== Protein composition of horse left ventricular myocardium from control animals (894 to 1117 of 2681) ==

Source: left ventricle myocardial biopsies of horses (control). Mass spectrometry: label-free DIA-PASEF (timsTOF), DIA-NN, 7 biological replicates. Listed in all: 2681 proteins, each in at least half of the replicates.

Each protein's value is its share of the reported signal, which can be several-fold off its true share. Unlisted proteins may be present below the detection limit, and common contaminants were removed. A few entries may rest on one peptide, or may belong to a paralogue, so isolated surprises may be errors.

- CCT8 – Isoform of A0A9L0T8Z9, T-complex protein 1 subunit theta	100 ppm
- HRC – Isoform of A0A9L0SB29, Histidine rich calcium binding protein	100 ppm
- KRT82 – Isoform of F7CJ64, Keratin 82	100 ppm
- LAMTOR5 – Late endosomal/lysosomal adaptor, MAPK and MTOR activator 5	100 ppm
- PGM2 – Phosphoglucomutase 2	100 ppm
- ANK3 – Ankyrin 3	100 ppm
- PPID – Isoform of F7DFM9, Peptidylprolyl isomerase D	100 ppm
- PSMD3 – Isoform of A0A9L0TMZ7, Proteasome 26S subunit, non-ATPase 3	99 ppm
- PSMD13 – Isoform of A0A5F5PPJ1, 26S proteasome non-ATPase regulatory subunit 13	99 ppm
- TTL – Isoform of A0A3Q2H665, Tubulin tyrosine ligase	99 ppm
- PPIB – Peptidyl-prolyl cis-trans isomerase	99 ppm, seen in 6 of 7
- RNLS – Renalase, FAD dependent amine oxidase	99 ppm
- RPS14 – Ribosomal protein S14	99 ppm
- CANX – Isoform of F6SPH9, Calnexin	99 ppm
- MMAB – Isoform of A0A5F5PJM7, Metabolism of cobalamin associated B	99 ppm
- COL15A1 – Isoform of F6Q947, Collagen type XV alpha 1 chain	99 ppm
- SLIRP – Isoform of A0A5F5PJ08, SRA stem-loop interacting RNA binding protein	99 ppm
- GSTK1 – Glutathione S-transferase kappa 1	99 ppm
- TSFM – Ts translation elongation factor, mitochondrial	98 ppm
- CMPK1 – Isoform of A0A9L0RTE5, UMP-CMP kinase	98 ppm
- HNRNPH3 – Heteroous nuclear ribonucleoprotein H3	98 ppm
- PTGES3 – Isoform of A0A5F5PMH8, Prostaglandin E synthase 3	98 ppm
- SRI – Isoform of A0A3Q2HYH6, Sorcin	98 ppm
- EMILIN1 – Elastin microfibril interfacer 1	97 ppm
- CAVIN2 – Caveolae associated protein 2	97 ppm
- RPL7 – Ribosomal protein L7	97 ppm
- GCAT – Isoform of A0A9L0SYX3, Aminotransferase class I/classII domain-containing protein	97 ppm
- F9 – Coagulation factor IX	97 ppm
- DHDH – Isoform of F7C081, Dihydrodiol dehydrogenase	97 ppm
- UROS – Isoform of F6SZ75, Uroporphyrinogen III synthase	97 ppm
- EEF1D – Isoform of A0A9L0TU59, Eukaryotic translation elongation factor 1 delta	97 ppm
- CNN1 – Calponin 1	96 ppm
- RPS20 – Small ribosomal subunit protein uS10	96 ppm
- MSRB3 – Isoform of A0A5F5Q0N9, Peptide-methionine (R)-S-oxide reductase	96 ppm
- PSMC6 – Proteasome 26S subunit, ATPase 6	96 ppm
- HEBP2 – Heme binding protein 2	96 ppm
- ASPSCR1 – Isoform of A0A3Q2GTS7, ASPSCR1 tether for SLC2A4, UBX domain containing	96 ppm, seen in 6 of 7
- APOO – Isoform of A0A9L0SNQ2, Apolipoprotein O	95 ppm
- LONP1 – Isoform of F7CA98, Lon peptidase 1, mitochondrial	95 ppm
- LMNA – Isoform of A0A9L0RWC4, Lamin A/C	95 ppm
- GLRX3 – Isoform of A0A9L0TUL0, Glutaredoxin 3	95 ppm
- PSMC3 – Proteasome 26S subunit, ATPase 3	95 ppm
- OLA1 – Isoform of A0A9L0RQ09, Obg like ATPase 1	95 ppm
- TMA7 – Translation machinery associated 7 homolog	94 ppm
- CFAP47 – Isoform of F6S808, Uncharacterized protein	94 ppm
- LOC100052533 – PrdX deacylase domain-containing protein 1	94 ppm
- ARPC1A – Isoform of A0A9L0S565, Uncharacterized protein	94 ppm
- KHSRP – KH-type splicing regulatory protein	94 ppm
- DCXR – Dicarbonyl and L-xylulose reductase	94 ppm
- BPGM – Isoform of F7CB51, Bisphosphoglycerate mutase	94 ppm
- A0A3Q2I854 – IF rod domain-containing protein	93 ppm, seen in 6 of 7
- PSMA4 – Isoform of F6Z688, Proteasome 20S subunit alpha 4	93 ppm
- RARS1 – Isoform of A0A9L0SLE7, Arginyl-tRNA synthetase 1	93 ppm
- SMTN – Isoform of A0A3Q2GY22, Smoothelin	93 ppm
- BCKDHA – Isoform of F6REC8, Branched chain keto acid dehydrogenase E1 subunit alpha	93 ppm
- AARS1 – Isoform of F6XX28, Alanine--tRNA ligase	93 ppm
- MRPL27 – Mitochondrial ribosomal protein L27	92 ppm, seen in 6 of 7
- FAM162A – Family with sequence similarity 162 member A	92 ppm
- NLN – Isoform of A0A3Q2HBV2, Neurolysin	92 ppm
- PPME1 – Isoform of A0A9L0ST10, Protein phosphatase methylesterase 1	92 ppm
- DDAH2 – dimethylargininase	92 ppm
- PSMC1 – Proteasome 26S subunit, ATPase 1	92 ppm
- NENF – Neudesin neurotrophic factor	92 ppm
- MSI1 – Musashi RNA binding protein 1	92 ppm
- RFK – Isoform of A0A9L0RQ49, Uncharacterized protein	91 ppm
- CARS2 – Isoform of A0A5F5PX68, cysteine--tRNA ligase	91 ppm
- AQP1 – Aquaporin-1	91 ppm, seen in 6 of 7
- TPP2 – Isoform of A0A3Q2KK21, Tripeptidyl-peptidase 2	91 ppm
- SERPINB9 – Serpin family B member 9	91 ppm
- HNMT – Histamine N-methyltransferase	91 ppm
- MRPL50 – Isoform of A0A9L0R3C9, Mitochondrial ribosomal protein L50	91 ppm, seen in 6 of 7
- ASL – Isoform of A0A9L0RJP7, Argininosuccinate lyase	91 ppm
- KYAT3 – Isoform of A0A3Q2IFA4, Kynurenine aminotransferase 3	90 ppm
- ASPH – Isoform of A0A3Q2LSJ6, Aspartate beta-hydroxylase	90 ppm
- OPA1 – Isoform of A0A9L0REY0, Dynamin-like 120 kDa protein, mitochondrial	90 ppm
- ACTN2 – Isoform of A0A3Q2I1T1, Actinin alpha 2	90 ppm
- AFP – Alpha-fetoprotein	90 ppm
- CSNK2A2 – Isoform of F6ZR68, Casein kinase 2 alpha 2	90 ppm
- LOC100054601 – Xanthine dehydrogenase/oxidase	90 ppm
- COQ10A – Isoform of F6UE43, Coenzyme Q10A	89 ppm
- PSMD4 – Proteasome 26S subunit ubiquitin receptor, non-ATPase 4	89 ppm
- HSD17B4 – Isoform of A0A3Q2L8I3, Hydroxysteroid 17-beta dehydrogenase 4	89 ppm
- RPIA – Isoform of A0A9L0SFL2, ribose-5-phosphate isomerase	89 ppm
- ISCU – Isoform of A0A9L0R8M6, Iron-sulfur cluster assembly enzyme	89 ppm
- RO60 – Ro60, Y RNA binding protein	89 ppm
- PSMC2 – Proteasome 26S subunit, ATPase 2	89 ppm
- ANXA7 – Isoform of A0A5F5PP70, Annexin	89 ppm
- HMGB2 – High mobility group box 2	88 ppm
- YBX3 – Y-box binding protein 3	88 ppm
- MT-ND2 – NADH-ubiquinone oxidoreductase chain 2	88 ppm
- PHB1 – Prohibitin	88 ppm
- IQGAP1 – IQ motif containing GTPase activating protein 1	88 ppm, seen in 6 of 7
- GSPT1 – G1 to S phase transition 1	88 ppm
- DPP3 – Isoform of F6TNY4, Dipeptidyl peptidase 3	88 ppm
- LYPLA1 – Isoform of A0A3Q2I484, Lysophospholipase 1	87 ppm
- SIAE – Sialic acid acetylesterase	87 ppm
- PFDN5 – Prefoldin subunit 5	87 ppm
- SDR39U1 – Isoform of A0A9L0S8Y2, Short chain dehydrogenase/reductase family 39U member 1	87 ppm
- PREPL – Prolyl endopeptidase	87 ppm
- CSNK2A1 – Protein kinase domain-containing protein	87 ppm
- SYNM – Isoform of A0A9L0S1K2, Synemin	87 ppm
- EIF4E – Isoform of A0A9L0S9Y6, Eukaryotic translation initiation factor 4E	86 ppm
- RPS21 – 40S ribosomal protein S21	86 ppm
- CDV3 – CDV3 homolog	86 ppm
- VIM – Isoform of F7B5C4, Vimentin	86 ppm
- PPP1R3A – Isoform of A0A5F5Q4B8, Protein phosphatase 1 regulatory subunit 3A	86 ppm
- HARS1 – Histidine--tRNA ligase, cytoplasmic	86 ppm
- SEPTIN2 – Septin 2	86 ppm
- ACTN1 – Isoform of A0A3Q2I0A5, Actinin alpha 1	85 ppm, seen in 5 of 7
- CTPS2 – CTP synthase 2	85 ppm
- RPS9 – Ribosomal protein S9	85 ppm
- FKBP4 – Isoform of A0A3Q2HX27, FKBP prolyl isomerase 4	85 ppm
- GSTA4 – Glutathione S-transferase alpha 4	85 ppm
- ADA – Isoform of A0A9L0SKI6, Adenosine deaminase	85 ppm
- NUDCD2 – Isoform of F7B1E3, NudC domain containing 2	85 ppm
- EIF3A – Isoform of A0A9L0TM71, Eukaryotic translation initiation factor 3 subunit A	85 ppm
- MATR3 – Matrin 3	85 ppm
- PCBD2 – Isoform of A0A9L0T9K8, 4a-hydroxytetrahydrobiopterin dehydratase	84 ppm
- FGF1 – Isoform of A0A9L0TN35, Fibroblast growth factor 1	84 ppm
- GPT2 – Glutamic--pyruvic transaminase 2	84 ppm
- TNXB – Tenascin XB	84 ppm
- MT-ND3 – NADH-ubiquinone oxidoreductase chain 3	84 ppm
- ARPC3 – Actin-related protein 2/3 complex subunit 3	83 ppm
- MCM6 – Isoform of F6YYN8, Minichromosome maintenance complex component 6	83 ppm
- AMT – Isoform of A0A5F5PNY2, Aminomethyltransferase	83 ppm
- PSMC5 – Isoform of A0A3Q2LJS3, Proteasome 26S subunit, ATPase 5	83 ppm
- SARS1 – Isoform of A0A3Q2GVC4, serine--tRNA ligase	82 ppm
- TGFBI – Transforming growth factor beta induced	82 ppm
- FCSK – Fucose kinase	82 ppm
- MSRA – peptide-methionine (S)-S-oxide reductase	82 ppm
- GNAS – GNAS complex locus	82 ppm
- REEP5 – Isoform of A0A9L0TBL2, Receptor accessory protein 5	82 ppm
- EIF4B – Eukaryotic translation initiation factor 4B	82 ppm
- OCIAD1 – OCIA domain containing 1	82 ppm
- PLPBP – Pyridoxal phosphate homeostasis protein	82 ppm
- SUMO2 – Isoform of A0A9L0TKU7, Rad60/SUMO-like domain-containing protein	81 ppm
- VAPB – Isoform of A0A3Q2HCS2, VAMP associated protein B and C	81 ppm
- SCRN2 – Secernin 2	81 ppm
- EPM2AIP1 – EPM2A interacting protein 1	81 ppm, seen in 6 of 7
- RTN4IP1 – Isoform of A0A3Q2KSF6, Reticulon 4 interacting protein 1	81 ppm, seen in 6 of 7
- FGGY – Isoform of A0A3Q2KXN6, FGGY carbohydrate kinase domain containing	81 ppm
- BANF1 – BAF nuclear assembly factor 1	81 ppm
- DDB1 – Damage specific DNA binding protein 1	81 ppm
- TFG – Isoform of F6UN76, Trafficking from ER to golgi regulator	81 ppm
- LMCD1 – LIM and cysteine rich domains 1	80 ppm
- THAP4 – THAP domain containing 4	80 ppm
- GFER – Sulfhydryl oxidase	80 ppm
- TBCB – Isoform of A0A9L0S381, Tubulin folding cofactor B	80 ppm
- CFI – Isoform of A0A9L0RE17, Complement factor I	80 ppm
- CLTC – Clathrin heavy chain	80 ppm
- CPB2 – Isoform of A0A5F5PLV2, Carboxypeptidase B2	80 ppm
- ACOT11 – Isoform of A0A9L0RJ38, Acyl-CoA thioesterase 11	79 ppm
- FDX1 – Ferredoxin 1	79 ppm
- AASS – Isoform of F6Q1I3, Aminoadipate-semialdehyde synthase	79 ppm
- PSMB7 – Proteasome 20S subunit beta 7	79 ppm
- GLB1 – Beta-galactosidase	79 ppm
- KRT10B – IF rod domain-containing protein	79 ppm
- OGN – Isoform of F6PVJ6, Osteoglycin	79 ppm
- ACOX1 – Acyl-coenzyme A oxidase	78 ppm
- ATP1B1 – Sodium/potassium-transporting ATPase subunit beta	78 ppm
- SNTA1 – Syntrophin alpha 1	78 ppm
- CD44 – CD44 antigen	78 ppm
- CNBP – CCHC-type zinc finger nucleic acid binding protein	78 ppm
- GRB2 – Growth factor receptor bound protein 2	78 ppm
- OAT – Ornithine aminotransferase	78 ppm
- NDUFB11 – NADH:ubiquinone oxidoreductase subunit B11	77 ppm
- DCUN1D1 – Isoform of A0A9L0TD31, DCN1-like protein	77 ppm
- GPX4 – Isoform of A0A9L0SC65, Glutathione peroxidase	77 ppm
- JCHAIN – Isoform of A0A9L0RV55, Joining chain of multimeric IgA and IgM	77 ppm
- AZGP1 – Alpha-2-glycoprotein 1, zinc-binding	77 ppm
- LZIC – Isoform of A0A9L0SDN4, Leucine zipper and CTNNBIP1 domain containing	77 ppm
- PLXDC2 – Isoform of F6QFQ3, Plexin domain containing 2	77 ppm
- TAF15 – Isoform of F7DSE1, TATA-box binding protein associated factor 15	76 ppm
- EEF1B2 – Isoform of F6X756, Eukaryotic translation elongation factor 1 beta 2	76 ppm
- PNPT1 – Isoform of F6TCK1, Polyribonucleotide nucleotidyltransferase 1	76 ppm
- SLMAP – Isoform of F7BKX2, Sarcolemma associated protein	76 ppm
- GFM1 – Uncharacterized protein	76 ppm
- ACLY – Isoform of A0A3Q2HPV4, ATP-citrate synthase	76 ppm
- CRK – CRK proto-onco, adaptor protein	76 ppm
- PRPSAP1 – Phosphoribosyl pyrophosphate synthetase associated protein 1	76 ppm
- PKIA – cAMP-dependent protein kinase inhibitor alpha	75 ppm
- MYH1 – Myosin-1	75 ppm
- PSMA2 – Proteasome subunit alpha type	75 ppm
- G6PD – Glucose-6-phosphate 1-dehydrogenase	75 ppm
- THBS4 – Thrombospondin 4	75 ppm
- COL6A1 – Collagen type VI alpha 1 chain	75 ppm
- UBXN1 – UBX domain protein 1	75 ppm
- HNRNPM – Isoform of A0A9L0T5R9, Heteroous nuclear ribonucleoprotein M	75 ppm
- NAE1 – NEDD8 activating enzyme E1 subunit 1	75 ppm
- CFH – Sushi domain-containing protein	74 ppm
- TANGO2 – Isoform of H9GZU4, Transport and golgi organization 2 homolog	74 ppm
- COPS5 – COP9 signalosome subunit 5	74 ppm
- YARS1 – Isoform of F6S9J8, Tyrosyl-tRNA synthetase 1	74 ppm
- FARSB – Phenylalanine--tRNA ligase beta subunit	74 ppm
- S100A4 – Protein S100	74 ppm
- BCKDHB – Isoform of A0A9L0SWD4, Branched chain keto acid dehydrogenase E1 subunit beta	74 ppm
- EIF3B – Isoform of A0A5F5PKC1, Eukaryotic translation initiation factor 3 subunit B	74 ppm
- ADSS2 – Isoform of A0A3Q2KNI6, Adenylosuccinate synthetase isozyme 2	74 ppm
- MRPL21 – Mitochondrial ribosomal protein L21	73 ppm, seen in 6 of 7
- MAN2A2 – Isoform of A0A9L0T8V4, Alpha-mannosidase	73 ppm
- ISYNA1 – Isoform of H9H004, Inositol-3-phosphate synthase 1	73 ppm
- MPC1 – Mitochondrial pyruvate carrier	73 ppm
- CYB5A – Cytochrome b5	73 ppm
- CARNS1 – Isoform of A0A5F5PTY9, Carnosine synthase 1	73 ppm
- H6PD – Isoform of A0A3Q2I1G0, Hexose-6-phosphate dehydrogenase/glucose 1-dehydrogenase	73 ppm
- A0A9L0RAX0 – Uncharacterized protein	73 ppm
- DHRS4 – Dehydrogenase/reductase SDR family member 4	73 ppm
- YARS2 – Isoform of A0A9L0QZW0, Tyrosine--tRNA ligase	73 ppm
- PSME4 – Proteasome activator subunit 4	73 ppm
- LOC102150222 – Ubiquitin conjugating enzyme E2 N	73 ppm
- FBXO30 – F-box protein 30	72 ppm
- LOC100051562 – Lipocalin/cytosolic fatty-acid binding domain-containing protein	72 ppm
- PSMD10 – Isoform of F6V2T7, Proteasome 26S subunit, non-ATPase 10	72 ppm
- NAGA – Alpha-galactosidase	72 ppm
- MTPN – Isoform of A0A3Q2KTR9, Myotrophin	72 ppm
- PTER – Phosphotriesterase-related protein	72 ppm
- SCP2 – Sterol carrier protein 2	72 ppm
- STBD1 – Isoform of A0A9L0RI06, Starch binding domain 1	72 ppm
- SAT2 – Spermidine/spermine N1-acetyltransferase family member 2	72 ppm
- SPCS2 – Signal peptidase complex subunit 2	72 ppm, seen in 6 of 7
- USP9X – ubiquitinyl hydrolase 1	72 ppm, seen in 4 of 7
- PCYOX1 – Prenylcysteine oxidase 1	72 ppm
- CLIP1 – Isoform of A0A3Q2HLV0, CAP-Gly domain containing linker protein 1	72 ppm
- RPS11 – Small ribosomal subunit protein uS17	71 ppm